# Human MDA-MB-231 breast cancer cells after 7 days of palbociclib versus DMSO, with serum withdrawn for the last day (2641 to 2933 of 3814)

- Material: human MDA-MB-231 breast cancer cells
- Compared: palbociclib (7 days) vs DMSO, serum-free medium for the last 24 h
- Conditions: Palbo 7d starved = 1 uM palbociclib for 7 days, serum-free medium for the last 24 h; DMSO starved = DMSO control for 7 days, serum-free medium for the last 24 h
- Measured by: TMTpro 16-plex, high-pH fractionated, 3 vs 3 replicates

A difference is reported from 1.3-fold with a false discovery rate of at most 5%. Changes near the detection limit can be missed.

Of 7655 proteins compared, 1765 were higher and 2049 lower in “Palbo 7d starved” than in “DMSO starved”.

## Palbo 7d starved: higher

| Gene | Factor | Consistent replicates |
| --- | --- | --- |
| DPP8 | 1.4-fold | 3/3 |
| GSTO1 | 1.4-fold | 3/3 |
| STK10 | 1.4-fold | 3/3 |
| SNX33 | 1.4-fold | 3/3 |
| POGLUT1 | 1.4-fold | 3/3 |
| XPNPEP3 | 1.4-fold | 3/3 |
| NDUFB8 | 1.4-fold | 3/3 |
| EXOC8 | 1.4-fold | 3/3 |
| PNPLA8 | 1.4-fold | 3/3 |
| WIPI2 | 1.4-fold | 3/3 |
| GET1 | 1.4-fold | 3/3 |
| SPTBN1 | 1.4-fold | 3/3 |
| COA3 | 1.4-fold | 3/3 |
| DOCK5 | 1.4-fold | 3/3 |
| SLC9A6 | 1.4-fold | 3/3 |
| RIDA | 1.4-fold | 3/3 |
| SH3BP5L | 1.4-fold | 3/3 |
| CCNYL1 | 1.4-fold | 3/3 |
| KIF1C | 1.4-fold | 3/3 |
| ALAD | 1.4-fold | 3/3 |
| Q6ZSR9 | 1.4-fold | 3/3 |
| NME2 | 1.4-fold | 3/3 |
| TIGAR | 1.4-fold | 3/3 |
| ACAA2 | 1.4-fold | 3/3 |
| FAM210A | 1.4-fold | 3/3 |
| LMAN1 | 1.4-fold | 3/3 |
| S100A6 | 1.4-fold | 3/3 |
| TBC1D24 | 1.4-fold | 3/3 |
| RAB8B | 1.4-fold | 3/3 |
| SCAMP2 | 1.4-fold | 3/3 |
| EPHX1 | 1.4-fold | 3/3 |
| NAPA | 1.4-fold | 3/3 |
| SEC24C | 1.4-fold | 3/3 |
| ERP29 | 1.4-fold | 3/3 |
| SIRT2 | 1.4-fold | 3/3 |
| RAB1A | 1.4-fold | 3/3 |
| ADPGK | 1.4-fold | 3/3 |
| PDHB | 1.4-fold | 3/3 |
| DNAJC13 | 1.4-fold | 3/3 |
| NDUFA5 | 1.4-fold | 3/3 |
| ACBD3 | 1.4-fold | 3/3 |
| FNBP1L | 1.4-fold | 3/3 |
| RALB | 1.4-fold | 3/3 |
| ZNFX1 | 1.4-fold | 3/3 |
| SOAT1 | 1.4-fold | 3/3 |
| IQGAP1 | 1.4-fold | 3/3 |
| C18orf32 | 1.4-fold | 3/3 |
| CRK | 1.4-fold | 3/3 |
| PLEKHA2 | 1.4-fold | 3/3 |
| LAMC1 | 1.4-fold | 3/3 |
| GCSH | 1.4-fold | 3/3 |
| MICALL1 | 1.4-fold | 3/3 |
| CHPF | 1.4-fold | 3/3 |
| ALG2 | 1.4-fold | 3/3 |
| DNAJC5 | 1.4-fold | 3/3 |
| ACADS | 1.4-fold | 3/3 |
| UACA | 1.4-fold | 3/3 |
| PIGN | 1.4-fold | 3/3 |
| BPNT1 | 1.4-fold | 3/3 |
| NUDT2 | 1.4-fold | 3/3 |
| ATP6V1B2 | 1.4-fold | 3/3 |
| DDOST | 1.4-fold | 3/3 |
| ARPC4 | 1.4-fold | 3/3 |
| DYNLT3 | 1.4-fold | 3/3 |
| QSOX2 | 1.4-fold | 3/3 |
| PREP | 1.4-fold | 3/3 |
| BLTP1 | 1.4-fold | 3/3 |
| PDHA1 | 1.4-fold | 3/3 |
| FRK | 1.4-fold | 3/3 |
| PARP9 | 1.4-fold | 3/3 |
| VPS29 | 1.4-fold | 3/3 |
| TBC1D17 | 1.4-fold | 3/3 |
| SCFD1 | 1.4-fold | 3/3 |
| CS | 1.4-fold | 3/3 |
| STARD3NL | 1.4-fold | 3/3 |
| OTUB2 | 1.4-fold | 3/3 |
| ARMC10 | 1.4-fold | 3/3 |
| RARS2 | 1.4-fold | 3/3 |
| NLN | 1.4-fold | 3/3 |
| CTNND2 | 1.4-fold | 3/3 |
| DDT | 1.4-fold | 3/3 |
| PLEC | 1.4-fold | 3/3 |
| PLSCR1 | 1.4-fold | 3/3 |
| APLP2 | 1.4-fold | 3/3 |
| PPP2R2D | 1.4-fold | 3/3 |
| EXD2 | 1.4-fold | 3/3 |
| FHL2 | 1.4-fold | 3/3 |
| CDIPT | 1.4-fold | 3/3 |
| GALNT6 | 1.4-fold | 3/3 |
| DNAJC3 | 1.4-fold | 3/3 |
| MYO18A | 1.4-fold | 3/3 |
| ACTR3 | 1.4-fold | 3/3 |
| TMEM63A | 1.4-fold | 3/3 |
| PGP | 1.4-fold | 3/3 |
| SCD5 | 1.4-fold | 3/3 |
| AGK | 1.4-fold | 3/3 |
| SEC24A | 1.4-fold | 3/3 |
| MICOS13 | 1.4-fold | 3/3 |
| DCTN3 | 1.4-fold | 3/3 |
| CUEDC1 | 1.4-fold | 3/3 |
| GANC | 1.4-fold | 3/3 |
| TBCEL | 1.4-fold | 3/3 |
| TPCN1 | 1.4-fold | 3/3 |
| FAM174A | 1.4-fold | 3/3 |
| PGAM1 | 1.4-fold | 3/3 |
| APBB1IP | 1.4-fold | 3/3 |
| RPN2 | 1.4-fold | 3/3 |
| GSTZ1 | 1.4-fold | 3/3 |
| EPS15L1 | 1.4-fold | 3/3 |
| TMT1B | 1.4-fold | 3/3 |
| ARHGAP23 | 1.4-fold | 3/3 |
| SCAMP5 | 1.4-fold | 3/3 |
| PPP2CB | 1.4-fold | 3/3 |
| NEXN | 1.4-fold | 3/3 |
| MARS2 | 1.4-fold | 3/3 |
| B4GALT7 | 1.4-fold | 3/3 |
| ABCD3 | 1.4-fold | 3/3 |
| PTK7 | 1.4-fold | 3/3 |
| SCO1 | 1.4-fold | 3/3 |
| ABCC5 | 1.4-fold | 3/3 |
| GLA | 1.4-fold | 3/3 |
| COPRS | 1.4-fold | 3/3 |
| SDCBP | 1.4-fold | 3/3 |
| PIK3R3 | 1.4-fold | 3/3 |
| ITGA5 | 1.4-fold | 3/3 |
| PTPRJ | 1.4-fold | 3/3 |
| MCFD2 | 1.4-fold | 3/3 |
| ERMP1 | 1.4-fold | 3/3 |
| TNKS1BP1 | 1.4-fold | 3/3 |
| S100A4 | 1.4-fold | 3/3 |
| DYNC2H1 | 1.4-fold | 3/3 |
| OXSR1 | 1.4-fold | 3/3 |
| WARS2 | 1.4-fold | 3/3 |
| AAK1 | 1.4-fold | 3/3 |
| PRKCD | 1.4-fold | 3/3 |
| DNAJB11 | 1.4-fold | 3/3 |
| ITPRID2 | 1.4-fold | 3/3 |
| RETREG2 | 1.4-fold | 3/3 |
| TOR1AIP2 | 1.4-fold | 3/3 |
| ATP6V1G1 | 1.4-fold | 3/3 |
| UGGT2 | 1.4-fold | 3/3 |
| TRIM38 | 1.4-fold | 3/3 |
| MTMR9 | 1.4-fold | 3/3 |
| PHTF1 | 1.4-fold | 3/3 |
| SNX24 | 1.4-fold | 3/3 |
| SELENOO | 1.4-fold | 3/3 |

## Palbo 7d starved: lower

| Symbol | Factor | Consistent replicates |
| --- | --- | --- |
| ARFRP1 | 1.5-fold | 3/3 |
| AXL | 1.5-fold | 3/3 |
| PUM2 | 1.5-fold | 3/3 |
| HSPH1 | 1.5-fold | 3/3 |
| THOC1 | 1.5-fold | 3/3 |
| PUF60 | 1.5-fold | 3/3 |
| SSB | 1.5-fold | 3/3 |
| KBTBD6 | 1.5-fold | 3/3 |
| NT5C | 1.5-fold | 3/3 |
| BRD9 | 1.5-fold | 3/3 |
| THYN1 | 1.5-fold | 3/3 |
| PDCL3 | 1.5-fold | 3/3 |
| ARGLU1 | 1.5-fold | 3/3 |
| CENPN | 1.5-fold | 3/3 |
| TASOR2 | 1.5-fold | 3/3 |
| MTFP1 | 1.5-fold | 3/3 |
| NUP85 | 1.5-fold | 3/3 |
| CENPV | 1.5-fold | 3/3 |
| HNRNPD | 1.5-fold | 3/3 |
| CAVIN3 | 1.5-fold | 3/3 |
| MLLT1 | 1.5-fold | 3/3 |
| TLCD4 | 1.5-fold | 3/3 |
| POLR2J | 1.5-fold | 3/3 |
| MAD1L1 | 1.5-fold | 3/3 |
| DCK | 1.5-fold | 3/3 |
| G3BP1 | 1.5-fold | 3/3 |
| THOC5 | 1.5-fold | 3/3 |
| HMGN5 | 1.5-fold | 3/3 |
| TIMM8B | 1.5-fold | 3/3 |
| SRSF9 | 1.5-fold | 3/3 |
| TAF5 | 1.5-fold | 3/3 |
| TRMT13 | 1.5-fold | 3/3 |
| SUN2 | 1.5-fold | 3/3 |
| TGS1 | 1.5-fold | 3/3 |
| CMTR1 | 1.5-fold | 3/3 |
| LMO4 | 1.5-fold | 3/3 |
| SCAF11 | 1.5-fold | 3/3 |
| PYROXD1 | 1.5-fold | 3/3 |
| CDYL2 | 1.5-fold | 3/3 |
| RNF113A | 1.5-fold | 3/3 |
| KAT14 | 1.5-fold | 3/3 |
| RTKN | 1.5-fold | 3/3 |
| THOC6 | 1.5-fold | 3/3 |
| TARDBP | 1.5-fold | 3/3 |
| CCDC167 | 1.5-fold | 3/3 |
| CNBP | 1.5-fold | 3/3 |
| HSPA14 | 1.5-fold | 3/3 |
| ZMYM4 | 1.5-fold | 3/3 |
| USP10 | 1.5-fold | 3/3 |
| DCUN1D4 | 1.5-fold | 3/3 |
| SETX | 1.5-fold | 3/3 |
| SAC3D1 | 1.5-fold | 3/3 |
| PRPF40A | 1.5-fold | 3/3 |
| WIPF1 | 1.5-fold | 3/3 |
| HNRNPL | 1.5-fold | 3/3 |
| CCDC117 | 1.5-fold | 3/3 |
| SRSF4 | 1.5-fold | 3/3 |
| PA2G4 | 1.5-fold | 3/3 |
| HNRNPUL1 | 1.5-fold | 3/3 |
| ORC4 | 1.5-fold | 3/3 |
| TENT4B | 1.5-fold | 3/3 |
| ZNHIT6 | 1.5-fold | 3/3 |
| ZNF106 | 1.5-fold | 3/3 |
| RBM4B | 1.5-fold | 3/3 |
| AMMECR1 | 1.5-fold | 3/3 |
| MTERF3 | 1.5-fold | 3/3 |
| CBX8 | 1.5-fold | 3/3 |
| TRMT1L | 1.5-fold | 3/3 |
| CCDC85B | 1.5-fold | 3/3 |
| POLR2L | 1.5-fold | 3/3 |
| ZHX1 | 1.5-fold | 3/3 |
| KANSL3 | 1.5-fold | 3/3 |
| SERBP1 | 1.5-fold | 3/3 |
| FAM50A | 1.5-fold | 3/3 |
| STXBP4 | 1.5-fold | 3/3 |
| EIF2D | 1.5-fold | 3/3 |
| TBPL1 | 1.5-fold | 3/3 |
| GPHN | 1.5-fold | 3/3 |
| CENPT | 1.5-fold | 3/3 |
| TADA3 | 1.5-fold | 3/3 |
| DHX35 | 1.5-fold | 3/3 |
| TOX4 | 1.5-fold | 3/3 |
| DDX51 | 1.5-fold | 3/3 |
| STK17B | 1.5-fold | 3/3 |
| PFKFB3 | 1.5-fold | 3/3 |
| MED1 | 1.5-fold | 3/3 |
| PHF23 | 1.5-fold | 3/3 |
| KIFBP | 1.5-fold | 3/3 |
| SEMA4C | 1.5-fold | 3/3 |
| CCNH | 1.5-fold | 3/3 |
| LCMT2 | 1.5-fold | 3/3 |
| GPN3 | 1.5-fold | 3/3 |
| FIP1L1 | 1.5-fold | 3/3 |
| UHRF2 | 1.5-fold | 3/3 |
| NOL8 | 1.5-fold | 3/3 |
| TSEN54 | 1.5-fold | 3/3 |
| DRAP1 | 1.5-fold | 3/3 |
| LATS1 | 1.5-fold | 3/3 |
| CHMP6 | 1.5-fold | 3/3 |
| CDK7 | 1.5-fold | 3/3 |
| GLYR1 | 1.5-fold | 3/3 |
| N4BP2 | 1.5-fold | 3/3 |
| GLRX3 | 1.5-fold | 3/3 |
| SRP14 | 1.5-fold | 3/3 |
| PHF14 | 1.5-fold | 3/3 |
| YTHDF2 | 1.5-fold | 3/3 |
| EHMT2 | 1.5-fold | 3/3 |
| RFX1 | 1.5-fold | 3/3 |
| CEP43 | 1.5-fold | 3/3 |
| HSPA1B | 1.5-fold | 3/3 |
| SEH1L | 1.5-fold | 3/3 |
| EFTUD2 | 1.5-fold | 3/3 |
| TFIP11 | 1.5-fold | 3/3 |
| PRPF6 | 1.5-fold | 3/3 |
| TAF15 | 1.5-fold | 3/3 |
| SUPT5H | 1.5-fold | 3/3 |
| CXXC1 | 1.5-fold | 3/3 |
| SPATS2L | 1.5-fold | 3/3 |
| BANP | 1.5-fold | 3/3 |
| SART3 | 1.5-fold | 3/3 |
| SPAG5 | 1.5-fold | 3/3 |
| CHD7 | 1.5-fold | 3/3 |
| MIDEAS | 1.5-fold | 3/3 |
| PIAS1 | 1.5-fold | 3/3 |
| ZNF428 | 1.5-fold | 3/3 |
| SYNCRIP | 1.5-fold | 3/3 |
| SSX2IP | 1.5-fold | 3/3 |
| SENP1 | 1.5-fold | 3/3 |
| RAB3B | 1.5-fold | 3/3 |
| MSL3 | 1.5-fold | 3/3 |
| SUB1 | 1.5-fold | 3/3 |
| RNGTT | 1.5-fold | 3/3 |
| CCDC174 | 1.5-fold | 3/3 |
| MAFK | 1.5-fold | 3/3 |
| SNRNP70 | 1.5-fold | 3/3 |
| MAT2B | 1.5-fold | 3/3 |
| CELF1 | 1.5-fold | 3/3 |
| RBM15 | 1.5-fold | 3/3 |
| MYG1 | 1.5-fold | 3/3 |
| DDX31 | 1.5-fold | 3/3 |
| LARP7 | 1.5-fold | 3/3 |
| GTF2E2 | 1.5-fold | 3/3 |
| BLM | 1.5-fold | 3/3 |
| PRDM2 | 1.5-fold | 3/3 |
| IPO8 | 1.5-fold | 3/3 |
| TRERF1 | 1.5-fold | 3/3 |
| NUP42 | 1.5-fold | 3/3 |